**Polar metabolites in heart of female NSG mice (negative-ion HILIC)**

Hearts were collected from untreated adult female NOD scid gamma (NSG) mice used as controls in a pharmacokinetic study of Fasnall, which was first described as a fatty acid synthase inhibitor but inhibits respiratory Complex I. Metabolites were extracted in cold methanol and measured by targeted LC-MS in negative ion mode.

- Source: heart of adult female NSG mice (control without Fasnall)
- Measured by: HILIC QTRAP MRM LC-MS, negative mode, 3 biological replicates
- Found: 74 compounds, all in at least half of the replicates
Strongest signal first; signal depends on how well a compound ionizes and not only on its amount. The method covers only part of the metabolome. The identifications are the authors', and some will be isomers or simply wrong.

- Taurine
- Lactic acid
- Malic acid
- Citric acid or Isocitric acid
- Glutamic acid
- Glycerol 3-phosphate
- AMP
- Aspartic acid
- NAD+
- Xanthine
- Citric acid
- Succinic acid
- Citrulline
- Palmitic acid
- Acetic acid
- GSSG
- dGDP
- Fumaric acid
- IMP
- Uridine
- Phosphoethanolamine
- Phenylalanine
- Mannose
- GMP
- 3-Hydroxybutyric acid
- Xanthosine
- 3-Phosphoglyceric acid
- UDP-glucose
- FAD
- Palmitoleic acid
- Glucose 6-phosphate
- Asparagine
- NADP+
- UDP-N-acetylglucosamine
- Myristic acid
- Glucose 1-phosphate
- Methylmalonic acid
- Dihydroxyacetone phosphate
- Malonic acid
- Stearic acid
- 3-Hydroxyisobutyric acid
- Propionic acid
- Orotic acid
- Isocitric acid
- cis-Aconitic acid
- Fructose
- Mannitol
- Butyric acid
- Coenzyme A
- Indole-3-carboxylic acid
- Sorbitol
- Pyroglutamic acid
- Hippuric acid
- Acetyl-CoA
- Formylmethionine
- Mevalonate pyrophosphate
- N-Acetylglycine
- UDP
- N-Acetylleucine
- Deoxyuridine
- Pyruvic acid
- Cystine
- 2-Hydroxyisocaproic acid
- NADH
- FAICAR
- NADPH
- Succinyl-CoA
- Formyl-CoA
- Malonyl-CoA
- Butyryl-CoA
- Lauroyl-CoA
- Palmitoleoyl-CoA
- Palmitoyl-CoA
- Myristoyl-CoA

Taurine, which cardiac muscle holds at high concentration, tops the list, followed by lactate, with the TCA cycle acids malate and citrate further down. Most long-chain acyl-CoAs were not detected with this method.